== Inhibitor of Bruton tyrosine kinase (Ibtk) in Rattus norvegicus [A0A8I5ZUJ7] ==

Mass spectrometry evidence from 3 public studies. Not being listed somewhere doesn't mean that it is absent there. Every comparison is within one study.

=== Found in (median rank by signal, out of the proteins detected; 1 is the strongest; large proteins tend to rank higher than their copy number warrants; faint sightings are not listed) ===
- submandibular gland — #440 of 4700 (1 study)
- INS-1E cells — #2100 of 10000 (1 study)
- primitive heart tube — #4000 of 7100 (1 study)
- heart primordium — #4000 of 7200 (1 study)

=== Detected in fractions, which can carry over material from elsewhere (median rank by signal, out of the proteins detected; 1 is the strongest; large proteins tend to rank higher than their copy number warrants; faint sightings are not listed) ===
- INS-1E cells, nucleus — #1300 of 9300 (1 study)
- INS-1E cells, membranes — #1400 of 9300 (1 study)

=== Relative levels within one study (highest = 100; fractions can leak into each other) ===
- fractions of INS-1E cells: nucleus 100, membranes 60, whole 41, cytoplasm 24

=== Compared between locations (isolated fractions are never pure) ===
- cytoplasm vs total lysate, in Rattus norvegicus INS-1E cells: 2.3× lower (n=3)
- nucleus vs total lysate, in Rattus norvegicus INS-1E cells: 2.3× higher (n=3)